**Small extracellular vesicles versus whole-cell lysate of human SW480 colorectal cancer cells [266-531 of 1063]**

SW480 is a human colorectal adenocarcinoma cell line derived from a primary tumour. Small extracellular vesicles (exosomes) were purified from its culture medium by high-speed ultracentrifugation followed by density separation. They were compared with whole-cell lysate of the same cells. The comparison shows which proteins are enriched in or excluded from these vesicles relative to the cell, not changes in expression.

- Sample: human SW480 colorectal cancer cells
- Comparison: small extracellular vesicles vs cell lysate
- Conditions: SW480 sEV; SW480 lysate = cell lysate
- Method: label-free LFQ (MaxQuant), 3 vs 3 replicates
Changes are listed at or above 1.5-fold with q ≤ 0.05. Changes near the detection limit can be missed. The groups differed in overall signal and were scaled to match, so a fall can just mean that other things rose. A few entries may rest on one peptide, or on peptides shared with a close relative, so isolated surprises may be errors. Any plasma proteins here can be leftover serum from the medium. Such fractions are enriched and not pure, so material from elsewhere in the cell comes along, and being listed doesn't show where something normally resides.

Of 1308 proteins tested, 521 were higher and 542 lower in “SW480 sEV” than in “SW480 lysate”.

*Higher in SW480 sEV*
CTNND1 (Catenin delta-1) [C9JZR2]: 15x, 3/3 agree; SLC4A7 (Anion exchange protein) [E9PFN4]: 15x, 3/3 agree; CD81 (Tetraspanin) [E9PJK1]: 14x, 3/3 agree; RHOB (Rho-related GTP-binding protein RhoB) [P62745]: 14x, 3/3 agree; PTK7 (Inactive tyrosine-protein kinase 7) [Q13308]: 14x, 3/3 agree; BROX (BRO1 domain-containing protein BROX) [Q5VW32]: 13x, 3/3 agree; CD59 (CD59 glycoprotein) [E9PNW4]: 13x, 3/3 agree; GNB2 (Guanine nucleotide-binding protein G(I)/G(S)/G(T) subunit beta-2) [P62879]: 13x, 3/3 agree; SLC7A5 (Large neutral amino acids transporter small subunit 1) [Q01650]: 13x, 3/3 agree; PLXNB2 (Plexin-B2) [O15031]: 13x, 3/3 agree; ARF6 (ADP-ribosylation factor 6) [P62330]: 12x, 3/3 agree; RAB35 (Ras-related protein Rab-35) [Q15286]: 12x, 3/3 agree.
RAP1B (Ras-related protein Rap-1b) [P61224]: 12x, 3/3 agree; STK24 (Serine/threonine-protein kinase 24 (cDNA FLJ61159, highly similar to Serine/threonine-protein kinase 24 (EC 2.7.11.1))) [B4DR80]: 12x, 3/3 agree; TWF1 (Twinfilin-1) [Q12792]: 11x, 3/3 agree; BSG (Basigin) [P35613]: 11x, 3/3 agree; RDX (Radixin) [P35241]: 11x, 3/3 agree; LIN7C (Protein lin-7 homolog C) [Q9NUP9]: 11x, 3/3 agree; MSN (Moesin) [P26038]: 11x, 3/3 agree; CNP (2',3'-cyclic-nucleotide 3'-phosphodiesterase) [P09543]: 10x, 3/3 agree; TJP2 (Tight junction protein 2) [Q9UDY2]: 10x, 3/3 agree; ACTN4 (Alpha-actinin-4) [O43707]: 9.8x, 3/3 agree; NHERF1 (Na(+)/H(+) exchange regulatory cofactor NHE-RF1) [O14745]: 9.8x, 3/3 agree; RAB6A (Ras-related protein Rab-6A) [P20340]: 9.5x, 3/3 agree.
RAB6D (Ras-related protein Rab-6D) [Q53S08]: 9.3x, 3/3 agree; VPS28 (Vacuolar protein sorting-associated protein 28 homolog) [Q9UK41]: 9.3x, 3/3 agree; ALDH1A3 (Retinaldehyde dehydrogenase 3) [P47895]: 9.3x, 3/3 agree; LYN (Tyrosine-protein kinase Lyn) [P07948]: 9.1x, 3/3 agree; TSG101 (Tumor susceptibility gene 101 protein) [Q99816]: 8.8x, 3/3 agree; CLIC4 (Chloride intracellular channel protein 4) [Q9Y696]: 8.7x, 3/3 agree; GSN (Gelsolin) [A0A0A0MS51]: 8.6x, 3/3 agree; EPB41L2 (Band 4.1-like protein 2) [E9PHY5]: 8.6x, 3/3 agree; SLC16A1 (Monocarboxylate transporter 1) [P53985]: 8.5x, 3/3 agree; ACTR2 (Actin-related protein 2) [P61160]: 8.5x, 3/3 agree; ARPC1A (Actin-related protein 2/3 complex subunit 1A) [Q92747]: 8.2x, 3/3 agree; DBNL (Drebrin-like protein) [Q9UJU6]: 8.1x, 3/3 agree.
ARPC5L (Actin-related protein 2/3 complex subunit 5-like protein) [Q9BPX5]: 7.9x, 3/3 agree; ARPC2 (Actin-related protein 2/3 complex subunit 2) [O15144]: 7.9x, 3/3 agree; ACAT2 (Acetyl-CoA acetyltransferase, cytosolic) [Q9BWD1]: 7.9x, 3/3 agree; ARPC4-TTLL3 (Actin-related protein 2/3 complex subunit 4) [F8WCF6]: 7.8x, 3/3 agree; MYO6 (Unconventional myosin-VI) [A0A0A0MRM8]: 7.7x, 3/3 agree; MARCKSL1 (MARCKS-related protein) [P49006]: 7.6x, 3/3 agree; RAB22A (Ras-related protein Rab-22A) [Q9UL26]: 7.6x, 3/3 agree; RHOG (Rho-related GTP-binding protein RhoG) [P84095]: 7.5x, 3/3 agree; RAC1 (Ras-related C3 botulinum toxin substrate 1) [P63000]: 7.5x, 3/3 agree; ACTN1 (Alpha-actinin-1) [P12814]: 7.5x, 3/3 agree; RAB11B (Ras-related protein Rab-11B) [Q15907]: 7.4x, 3/3 agree; MARCKS (Myristoylated alanine-rich C-kinase substrate) [P29966]: 7.3x, 3/3 agree.
CTNNA1 (Catenin alpha-1) [P35221]: 7.3x, 3/3 agree; SLC29A1 (Equilibrative nucleoside transporter 1) [Q99808]: 7x, 3/3 agree; DOCK7 (Dedicator of cytokinesis protein 7) [Q96N67]: 6.8x, 3/3 agree; PDCD6IP (Programmed cell death 6-interacting protein) [Q8WUM4]: 6.8x, 3/3 agree; TFRC (Transferrin receptor protein 1) [P02786]: 6.7x, 3/3 agree; MYO18A (Unconventional myosin-XVIIIa) [Q92614]: 6.6x, 3/3 agree; ARPC3 (Actin-related protein 2/3 complex subunit 3) [O15145]: 6.3x, 3/3 agree; JUP (Junction plakoglobin) [P14923]: 6.3x, 3/3 agree; EZR (Ezrin) [P15311]: 6.3x, 3/3 agree; DNM2 (Dynamin-2) [P50570]: 6x, 3/3 agree; CDC42 (Cell division control protein 42 homolog) [P60953]: 5.9x, 3/3 agree; ARPC5 (Actin-related protein 2/3 complex subunit 5) [O15511]: 5.9x, 3/3 agree.
CYRIB (CYFIP-related Rac1 interactor B) [Q9NUQ9]: 5.7x, 3/3 agree; RHOA (Transforming protein RhoA) [P61586]: 5.3x, 3/3 agree; RSU1 (Ras suppressor protein 1) [Q15404]: 5.2x, 3/3 agree; ACTR3 (Actin-related protein 3) [P61158]: 5.2x, 3/3 agree; ACTG1 (Actin, cytoplasmic 2) [P63261]: 5.2x, 3/3 agree; ASNS (Asparagine synthetase [glutamine-hydrolyzing]) [P08243]: 5x, 3/3 agree.

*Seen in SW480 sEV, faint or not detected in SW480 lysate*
SLC38A5 (Sodium-coupled neutral amino acid transporter 5) [Q8WUX1]: 3/3 replicates; NCSTN (Nicastrin) [Q92542]: 3/3 replicates; EXOC8 (Exocyst complex component 8) [Q8IYI6]: 3/3 replicates; GPC1 (Glypican-1) [P35052]: 3/3 replicates; FAM234A (Protein FAM234A) [Q9H0X4]: 3/3 replicates; RAP1A (Ras-related protein Rap-1A) [P62834]: 3/3 replicates; EPHB2 (Ephrin type-B receptor 2) [P29323]: 3/3 replicates; TNFRSF10B (Tumor necrosis factor receptor superfamily member 10B) [O14763]: 3/3 replicates; PTTG1IP (Pituitary tumor-transforming gene 1 protein-interacting protein) [A8MXQ1]: 3/3 replicates; NRP1 (Neuropilin) [E9PEP6]: 3/3 replicates; RIPOR1 (Rho family-interacting cell polarization regulator 1) [Q6ZS17]: 3/3 replicates; SLC38A1 (Sodium-coupled neutral amino acid transporter 1) [F8VX04]: 3/3 replicates; ENTPD8 (Ectonucleoside triphosphate diphosphohydrolase 8) [Q5MY95]: 3/3 replicates.
CLIC5 (Chloride intracellular channel protein 5) [Q9NZA1]: 3/3 replicates; PLXND1 (Plexin-D1) [Q9Y4D7]: 3/3 replicates; LRRC1 (Leucine-rich repeat-containing protein 1) [Q9BTT6]: 3/3 replicates; CSNK1G3 (Casein kinase I isoform gamma-3) [Q9Y6M4]: 3/3 replicates; AFAP1L2 (Actin filament-associated protein 1-like 2) [Q8N4X5]: 3/3 replicates; GNAI1 (Guanine nucleotide-binding protein G(i) subunit alpha-1) [P63096]: 3/3 replicates; MEAK7 (MTOR-associated protein MEAK7) [Q6P9B6]: 3/3 replicates; BRK1 (Protein BRICK1) [Q8WUW1]: 3/3 replicates; AHCYL1 (S-adenosylhomocysteine hydrolase-like protein 1) [O43865]: 3/3 replicates; NGFR (Tumor necrosis factor receptor superfamily member 16) [P08138]: 3/3 replicates; TSPAN1 (Tetraspanin-1) [O60635]: 3/3 replicates; ADGRG1 (Adhesion G-protein coupled receptor G1) [Q9Y653]: 3/3 replicates; SBF1 (Myotubularin-related protein 5) [O95248]: 3/3 replicates.
EXOC1 (Exocyst complex component 1) [Q9NV70]: 3/3 replicates; CA9 (Carbonic anhydrase 9) [Q16790]: 3/3 replicates; NIBAN1 (Protein Niban 1) [Q9BZQ8]: 3/3 replicates; TTYH3 (Protein tweety homolog 3) [Q9C0H2]: 3/3 replicates; MST1R (Macrophage-stimulating protein receptor) [Q04912]: 3/3 replicates; SLC30A1 (Proton-coupled zinc antiporter SLC30A1) [Q9Y6M5]: 3/3 replicates; CHMP4B (Charged multivesicular body protein 4b) [Q9H444]: 3/3 replicates; APCDD1 (Protein APCDD1) [Q8J025]: 3/3 replicates; CLU (Clusterin) [P10909]: 3/3 replicates; CD55 (Complement decay-accelerating factor) [H3BLV0]: 3/3 replicates; SLK (STE20-like serine/threonine-protein kinase) [Q9H2G2]: 3/3 replicates; LRRC8A (Volume-regulated anion channel subunit LRRC8A) [Q8IWT6]: 3/3 replicates; RHBDF2 (Inactive rhomboid protein 2) [Q6PJF5]: 3/3 replicates.
LDLR (Low-density lipoprotein receptor) [J3KMZ9]: 3/3 replicates; ADAM17 (Disintegrin and metalloproteinase domain-containing protein 17) [P78536]: 3/3 replicates; CLDND1 (Claudin domain-containing protein 1) [D6RIU2]: 3/3 replicates; LLGL1 (Lethal(2) giant larvae protein homolog 1) [Q15334]: 3/3 replicates; SNTB2 (Beta-2-syntrophin) [Q13425]: 3/3 replicates; NHSL3 (NHS-like protein 3) [Q9P206]: 3/3 replicates; TAOK1 (Serine/threonine-protein kinase TAO1) [Q7L7X3]: 3/3 replicates; MINK1 (Misshapen-like kinase 1) [Q8N4C8]: 3/3 replicates; IGF1R (Tyrosine-protein kinase receptor (EC 2.7.10.1)) [C9J5X1]: 3/3 replicates; GNAO1 (Guanine nucleotide-binding protein G(o) subunit alpha) [P09471]: 3/3 replicates; ROBO1 (Roundabout homolog 1) [Q9Y6N7]: 3/3 replicates; ITCH (E3 ubiquitin-protein ligase Itchy homolog) [Q96J02]: 3/3 replicates; EXOC5 (Exocyst complex component 5) [O00471]: 3/3 replicates.
SDK1 (Protein sidekick-1) [F8W6X9]: 3/3 replicates; CDC42BPB (Serine/threonine-protein kinase MRCK beta) [Q9Y5S2]: 3/3 replicates; PVR (Poliovirus receptor) [A0A0A0MSA9]: 3/3 replicates; ACTN4 (Alpha-actinin-4) [K7EJH8]: 3/3 replicates; AIDA (Axin interactor, dorsalization-associated protein) [Q96BJ3]: 3/3 replicates; NF1 (Neurofibromin) [P21359]: 3/3 replicates; ANLN (Anillin) [Q9NQW6]: 3/3 replicates; SH3BP4 (SH3 domain-binding protein 4) [Q9P0V3]: 3/3 replicates; EPHA4 (Ephrin type-A receptor 4) [E9PG71]: 3/3 replicates; TOLLIP (Toll-interacting protein) [Q9H0E2]: 3/3 replicates; PRAG1 (Inactive tyrosine-protein kinase PRAG1) [Q86YV5]: 3/3 replicates; CDH3 (Cadherin-3) [P22223]: 3/3 replicates; ARAF (ARAF protein (Serine/threonine-protein kinase A-Raf)) [Q96II5]: 3/3 replicates.
ACSS2 (Acetyl-coenzyme A synthetase, cytoplasmic) [Q9NR19]: 3/3 replicates; ITGA7 (Integrin alpha-7) [J3KNV4]: 3/3 replicates.

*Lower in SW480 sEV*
FEN1 (Flap endonuclease 1) [P39748]: 13x, 3/3 agree; PA2G4 (Proliferation-associated protein 2G4) [Q9UQ80]: 13x, 3/3 agree; SRSF3 (Serine/arginine-rich splicing factor 3) [P84103]: 12x, 2/2 agree; EIF3A (Eukaryotic translation initiation factor 3 subunit A) [Q14152]: 12x, 3/3 agree; HYOU1 (Hypoxia up-regulated protein 1) [Q9Y4L1]: 11x, 2/2 agree; EIF3F (Eukaryotic translation initiation factor 3 subunit F) [O00303]: 11x, 3/3 agree; FARSB (Phenylalanine--tRNA ligase beta subunit) [Q9NSD9]: 11x, 2/2 agree; DDOST (Dolichyl-diphosphooligosaccharide--protein glycosyltransferase 48 kDa subunit) [P39656]: 11x, 3/3 agree.
DDX1 (ATP-dependent RNA helicase DDX1) [Q92499]: 11x, 2/2 agree; RPL29 (Large ribosomal subunit protein eL29) [P47914]: 11x, 3/3 agree; RPL32 (60S ribosomal protein L32) [D3YTB1]: 10x, 3/3 agree; RPL23A (Large ribosomal subunit protein uL23) [P62750]: 10x, 3/3 agree; RPL23 (Large ribosomal subunit protein uL14) [P62829]: 9.9x, 3/3 agree; H3-7 (Histone H3-7) [Q5TEC6]: 9.9x, 3/3 agree; RPS17 (Small ribosomal subunit protein eS17) [P08708]: 9.7x, 3/3 agree; RPL28 (Large ribosomal subunit protein eL28) [P46779]: 9.6x, 3/3 agree.
RPLP1 (Large ribosomal subunit protein P1) [P05386]: 8.8x, 2/2 agree; HUWE1 (E3 ubiquitin-protein ligase HUWE1) [Q7Z6Z7]: 8.5x, 3/3 agree; COPG1 (Coatomer subunit gamma-1) [Q9Y678]: 8.4x, 3/3 agree; EIF3L (Eukaryotic translation initiation factor 3 subunit L) [B0QY89]: 8.3x, 3/3 agree; RPS12 (Small ribosomal subunit protein eS12) [P25398]: 8.2x, 3/3 agree; DSP (Desmoplakin) [P15924]: 8.2x, 3/3 agree; H2AZ2 (Histone H2A.V) [Q71UI9]: 8x, 2/2 agree; RPL24 (60S ribosomal protein L24) [C9JXB8]: 7.9x, 3/3 agree.
RPL11 (Large ribosomal subunit protein uL5) [P62913]: 7.9x, 3/3 agree; EIF3B (Eukaryotic translation initiation factor 3 subunit B) [P55884]: 7.5x, 3/3 agree; RPL34 (Large ribosomal subunit protein eL34) [P49207]: 7.5x, 2/2 agree; PRMT1 (Protein arginine N-methyltransferase 1) [E9PKG1]: 7.4x, 2/2 agree; SYNCRIP (Heterogeneous nuclear ribonucleoprotein Q) [O60506]: 7.4x, 3/3 agree; ESYT1 (Extended synaptotagmin-1) [Q9BSJ8]: 7.4x, 3/3 agree; DDB1 (DNA damage-binding protein 1) [Q16531]: 7.3x, 3/3 agree; RPL5 (Large ribosomal subunit protein uL18) [P46777]: 7.3x, 3/3 agree.
RPS14 (Small ribosomal subunit protein uS11) [P62263]: 7.1x, 3/3 agree; RPS23 (Small ribosomal subunit protein uS12) [P62266]: 7.1x, 3/3 agree; EIF6 (Eukaryotic translation initiation factor 6) [P56537]: 7x, 3/3 agree; MAGOHB (Protein mago nashi homolog 2) [Q96A72]: 6.9x, 2/2 agree; RPS27 (Small ribosomal subunit protein eS27) [P42677]: 6.9x, 2/2 agree; PPIB (Peptidyl-prolyl cis-trans isomerase B) [P23284]: 6.8x, 3/3 agree; PCBP2 (Poly(rC)-binding protein 2) [Q15366]: 6.4x, 3/3 agree; RPL30 (60S ribosomal protein L30) [E5RI99]: 6.4x, 3/3 agree.
MACROH2A1 (Core histone macro-H2A.1) [O75367]: 6.4x, 3/3 agree; FKBP3 (Peptidyl-prolyl cis-trans isomerase FKBP3) [Q00688]: 6.1x, 2/2 agree; RPL13 (Large ribosomal subunit protein eL13) [P26373]: 6x, 3/3 agree; EEF1D (Elongation factor 1-delta) [E9PK01]: 5.8x, 3/3 agree; HSD17B12 (Very-long-chain 3-oxoacyl-CoA reductase) [Q53GQ0]: 5.8x, 2/2 agree; RPL15 (Large ribosomal subunit protein eL15) [P61313]: 5.7x, 3/3 agree; RPL35A (Large ribosomal subunit protein eL33) [P18077]: 5.7x, 3/3 agree; NACA (Nascent polypeptide-associated complex subunit alpha) [F8VZJ2]: 5.7x, 3/3 agree.
RPL26 (60S ribosomal protein L26) [J3QRI7]: 5.7x, 3/3 agree; CYCS (Cytochrome c) [C9JFR7]: 5.6x, 3/3 agree; EIF1AX (Eukaryotic translation initiation factor 1A, X-chromosomal) [P47813]: 5.6x, 3/3 agree; RPS19 (Small ribosomal subunit protein eS19) [P39019]: 5.5x, 3/3 agree; RRM1 (Ribonucleoside-diphosphate reductase large subunit) [P23921]: 5.5x, 3/3 agree; RPL18A (Large ribosomal subunit protein eL20) [Q02543]: 5.4x, 3/3 agree; RPL9 (Large ribosomal subunit protein uL6) [P32969]: 5.4x, 3/3 agree; H3C1 (Histone H3.1) [P68431]: 5.4x, 3/3 agree.
TUBA1C (Tubulin alpha chain) [F5H5D3]: 5.3x, 3/3 agree; RPL12 (Large ribosomal subunit protein uL11) [P30050]: 5.3x, 3/3 agree; RPL36 (Large ribosomal subunit protein eL36) [Q9Y3U8]: 5.3x, 3/3 agree; DDX6 (Probable ATP-dependent RNA helicase DDX6) [P26196]: 5.2x, 3/3 agree; RPL22 (Large ribosomal subunit protein eL22) [P35268]: 5.2x, 3/3 agree; EIF3E (Eukaryotic translation initiation factor 3 subunit E) [P60228]: 5.2x, 3/3 agree; TOMM34 (Mitochondrial import receptor subunit TOM34) [Q15785]: 5.1x, 2/2 agree; TTLL12 (Tubulin--tyrosine ligase-like protein 12) [Q14166]: 5.1x, 3/3 agree.
RPL19 (Ribosomal protein L19) [J3QR09]: 5.1x, 3/3 agree; RPL4 (Large ribosomal subunit protein uL4) [P36578]: 5.1x, 3/3 agree; H2BC12L (Histone H2B type F-S) [P57053]: 5.1x, 3/3 agree.

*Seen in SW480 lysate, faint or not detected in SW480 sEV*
SF3A1 (Splicing factor 3A subunit 1) [Q15459]: 3/3 replicates; SRSF6 (Serine/arginine-rich splicing factor 6) [Q13247]: 3/3 replicates; EIF3S3 (Eukaryotic translation initiation factor 3 subunit H (eIF3h) (Eukaryotic translation initiation factor 3 subunit 3) (eIF-3 gamma) (eIF3 p40 subunit)) [B3KS98]: 3/3 replicates; OAT (Ornithine aminotransferase, mitochondrial) [P04181]: 3/3 replicates; NOP56 (Nucleolar protein 56) [O00567]: 3/3 replicates; UPF1 (Regulator of nonsense transcripts 1) [Q92900]: 3/3 replicates; FH (Fumarate hydratase, mitochondrial) [P07954]: 3/3 replicates; SNRPA (U1 small nuclear ribonucleoprotein A) [P09012]: 3/3 replicates; NNT (NAD(P) transhydrogenase, mitochondrial) [Q13423]: 3/3 replicates; ACAT1 (Acetyl-CoA acetyltransferase, mitochondrial) [P24752]: 3/3 replicates; MT-CO2 (Cytochrome c oxidase subunit 2) [P00403]: 3/3 replicates; BCLAF1 (Bcl-2-associated transcription factor 1) [E9PK09]: 3/3 replicates; MTREX (Exosome RNA helicase MTR4) [P42285]: 3/3 replicates; HNRNPDL (Heterogeneous nuclear ribonucleoprotein D-like) [O14979]: 3/3 replicates; PUF60 (Poly(U)-binding-splicing factor PUF60) [A0A0J9YYL3]: 3/3 replicates; DEK (Protein DEK) [P35659]: 3/3 replicates; NOLC1 (Nucleolar and coiled-body phosphoprotein 1) [Q14978]: 3/3 replicates; RTN4 (Reticulon-4) [Q9NQC3]: 3/3 replicates; DKC1 (H/ACA ribonucleoprotein complex subunit DKC1) [O60832]: 3/3 replicates; PPM1G (Protein phosphatase 1G) [O15355]: 3/3 replicates; NAP1L4 (Nucleosome assembly protein 1-like 4) [Q99733]: 3/3 replicates; TRA2B (Transformer-2 protein homolog beta) [P62995]: 3/3 replicates; LMNB2 (Lamin-B2) [Q03252]: 3/3 replicates; TARDBP (TAR DNA-binding protein 43) [Q13148]: 3/3 replicates; SUMO2 (Small ubiquitin-related modifier 2) [P61956]: 3/3 replicates; API5 (Apoptosis inhibitor 5) [Q9BZZ5]: 3/3 replicates; NOP2 (28S rRNA (cytosine(4447)-C(5))-methyltransferase) [P46087]: 3/3 replicates; EIF4B (Eukaryotic translation initiation factor 4B) [E7EX17]: 3/3 replicates; SLC25A11 (Mitochondrial 2-oxoglutarate/malate carrier protein) [I3L1P8]: 3/3 replicates; RBM14 (RNA-binding protein 14) [Q96PK6]: 3/3 replicates.
TMPO (Lamina-associated polypeptide 2, isoforms beta/gamma) [P42167]: 3/3 replicates; SAFB (Scaffold attachment factor B1) [Q15424]: 3/3 replicates; HADHB (Trifunctional enzyme subunit beta, mitochondrial) [P55084]: 3/3 replicates; TOMM22 (Mitochondrial import receptor subunit TOM22 homolog) [Q9NS69]: 3/3 replicates; TPR (Nucleoprotein TPR) [P12270]: 3/3 replicates; SMARCA5 (SWI/SNF-related matrix-associated actin-dependent regulator of chromatin subfamily A member 5) [O60264]: 3/3 replicates; EDC4 (Enhancer of mRNA-decapping protein 4) [Q6P2E9]: 3/3 replicates; NAT10 (RNA cytidine acetyltransferase) [Q9H0A0]: 3/3 replicates; IGF2BP1 (Insulin-like growth factor 2 mRNA-binding protein 1) [Q9NZI8]: 3/3 replicates; ATP5PB (ATP synthase peripheral stalk subunit b, mitochondrial) [P24539]: 3/3 replicates; EWSR1 (RNA-binding protein EWS) [B0QYK0]: 3/3 replicates; LONP1 (Lon protease homolog, mitochondrial (EC 3.4.21.-) (Lon protease-like protein) (LONP) (Mitochondrial ATP-dependent protease Lon) (Serine protease 15)) [K7EJE8]: 3/3 replicates; RANGAP1 (Ran GTPase-activating protein 1) [P46060]: 3/3 replicates; ACIN1 (Apoptotic chromatin condensation inducer in the nucleus) [S4R3H4]: 3/3 replicates; TOP2B (DNA topoisomerase 2 (EC 5.99.1.3)) [E9PCY5]: 3/3 replicates; HNRNPUL1 (Heterogeneous nuclear ribonucleoprotein U-like protein 1) [A0A0A0MRA5]: 3/3 replicates; TOMM40 (Mitochondrial import receptor subunit TOM40 homolog) [O96008]: 3/3 replicates; SF1 (Splicing factor 1) [Q15637]: 3/3 replicates; COX4I1 (Cytochrome c oxidase subunit 4 isoform 1, mitochondrial) [P13073]: 3/3 replicates; SF3A3 (Splicing factor 3A subunit 3) [Q12874]: 3/3 replicates; RBM8A (RNA-binding protein 8A) [Q9Y5S9]: 3/3 replicates; RPA1 (Replication protein A 70 kDa DNA-binding subunit) [P27694]: 3/3 replicates; LUC7L2 (Putative RNA-binding protein Luc7-like 2) [Q9Y383]: 3/3 replicates; PABPN1 (Polyadenylate-binding protein 2) [Q86U42]: 3/3 replicates; ATP5F1C (ATP synthase F(1) complex subunit gamma, mitochondrial) [P36542]: 3/3 replicates; SRSF10 (Serine/arginine-rich-splicing factor 10) [Q5JRI1]: 3/3 replicates; NSUN2 (RNA cytosine C(5)-methyltransferase NSUN2) [Q08J23]: 3/3 replicates; NUMA1 (Nuclear mitotic apparatus protein 1) [Q14980]: 3/3 replicates; RECQL (ATP-dependent DNA helicase Q1) [P46063]: 3/3 replicates; MYBBP1A (Myb-binding protein 1A) [Q9BQG0]: 3/3 replicates.
GRPEL1 (GrpE protein homolog 1, mitochondrial) [Q9HAV7]: 3/3 replicates; PYCR1 (Pyrroline-5-carboxylate reductase 1, mitochondrial) [P32322]: 3/3 replicates; IPO4 (Importin-4) [Q8TEX9]: 3/3 replicates; SRP68 (Signal recognition particle subunit SRP68) [Q9UHB9]: 3/3 replicates; GLS (Glutaminase kidney isoform, mitochondrial) [O94925]: 3/3 replicates; SARNP (SAP domain-containing ribonucleoprotein) [P82979]: 3/3 replicates.